**Ala-Met**

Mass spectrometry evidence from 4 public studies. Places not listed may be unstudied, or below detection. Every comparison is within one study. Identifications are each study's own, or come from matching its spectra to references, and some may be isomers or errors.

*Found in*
  cultured cells (Eggerthella lenta)	1 study
  cultured cells (Fusobacterium nucleatum)	1 study
  liver (Homo sapiens)	1 study
  intestinal lumen (Homo sapiens)	1 study
  stool (Homo sapiens)	1 study
  cultured cells (Veillonella parvula)	1 study
  feces (microbial community with Homo sapiens)	1 study

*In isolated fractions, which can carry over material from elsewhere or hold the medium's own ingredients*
  cultured cells, culture medium (Veillonella parvula)	1 study

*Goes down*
  48 h vs 6 h of growth in BHI-R medium [anaerobic liquid cultures of Eggerthella lenta (cells and medium)]: 3.2× (n=3)
  48 h vs 6 h of growth in CHG-R medium [anaerobic liquid cultures of Eggerthella lenta (cells and medium)]: 4.9× (n=3)
  48 h vs 6 h of growth in Gifu-R medium [anaerobic liquid cultures of Eggerthella lenta (cells and medium)]: 2.1× (n=3)
  48 h vs 6 h of growth in Mega-R medium [anaerobic liquid cultures of Eggerthella lenta (cells and medium)]: 2.9× (n=3)